## Abl-interactor 2 (Abi2), Rattus norvegicus

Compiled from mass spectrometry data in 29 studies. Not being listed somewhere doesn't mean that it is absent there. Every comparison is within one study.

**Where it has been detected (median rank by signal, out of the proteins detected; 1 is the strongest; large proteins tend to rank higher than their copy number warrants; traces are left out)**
frontal cortex	no. 110 of 4800 (1 study)
cerebellum molecular layer	no. 730 of 5100 (1 study)
cerebellar white matter	no. 970 of 4900 (1 study)
nucleus accumbens	no. 1300 of 5900 (2 studies, 1000 to 1500)
hippocampus	no. 1100 of 4000 (7 studies, 440 to 1900)
brain	no. 1200 of 3300 (5 studies, 900 to 1300)
medial amygdala	no. 1700 of 4500 (1 study)
trigeminal ganglion	no. 1900 of 4800 (1 study)
neocortex	no. 1600 of 3300 (1 study)
cultured neuronal cells	no. 2400 of 6300 (1 study)
medial prefrontal cortex	no. 2400 of 4500 (1 study)
PC12 cells	no. 2300 of 3900 (1 study)
bone marrow mesenchymal stromal cells	no. 3800 of 7300 (1 study)
cortical neurons	no. 3100 of 4700 (1 study)
glomerulus	no. 3700 of 6200 (1 study)
spinal cord	no. 4000 of 6700 (2 studies, 3100 to 4900)
heart primordium	no. 4400 of 7200 (1 study)
INS-1E cells	no. 6700 of 10000 (1 study)

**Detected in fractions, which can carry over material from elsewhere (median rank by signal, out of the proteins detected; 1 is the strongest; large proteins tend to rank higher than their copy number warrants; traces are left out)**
brain, synaptic vesicles	no. 860 of 3200 (1 study)

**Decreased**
rat alveolar macrophage NR8383 cells; iE-DAP (24 h) vs untreated: 1.6x (n=4)

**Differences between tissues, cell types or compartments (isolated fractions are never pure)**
Rattus norvegicus; brain vs liver: quantified only in brain (n=3)
Rattus norvegicus INS-1E cells; cytoplasm vs total lysate: 2.4x higher (n=3)